Phosphoinositide phospholipase C (PLCD1) in Sus scrofa

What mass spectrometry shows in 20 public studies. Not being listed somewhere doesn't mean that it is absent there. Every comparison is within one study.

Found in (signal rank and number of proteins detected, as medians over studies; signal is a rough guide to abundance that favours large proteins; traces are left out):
- lung	no. 780 of 2800 (2 studies, 330 to 1200)
- lung lower lobe	no. 950 of 3200 (1 study)
- lung upper lobe	no. 960 of 2900 (1 study)
- stomach fundus	no. 880 of 2400 (1 study)
- lung	no. 1200 of 4200 (2 studies, 1000 to 1300)
- IPEC-J2 cells (Sus scrofa with Salmonella enterica)	no. 920 of 2100 (1 study)
- pancreatic ductal organoids	no. 2000 of 8300 (1 study)
- IPEC-J2 cells	no. 1100 of 2000 (1 study)
- endometrium	no. 1800 of 5100 (1 study)
- left atrium	no. 1800 of 5200 (1 study)
- breast	no. 1200 of 2200 (1 study)
- right atrium	no. 2000 of 5200 (1 study)
- right ventricle	no. 2000 of 5000 (1 study)
- left ventricle	no. 2100 of 5000 (1 study)
- anterior pituitary cells	no. 2400 of 6400 (1 study)
- liver	no. 2300 of 5600 (1 study)
- longissimus dorsi muscle	no. 2300 of 5100 (1 study)
- caudate nucleus	no. 2600 of 5100 (1 study)
- ileum	no. 2200 of 3300 (1 study)
- kidney	no. 2300 of 3300 (1 study)
- granulosa cells	no. 2400 of 3700 (2 studies, 1900 to 2900)
- pancreas	no. 3400 of 6500 (2 studies, 3200 to 3700)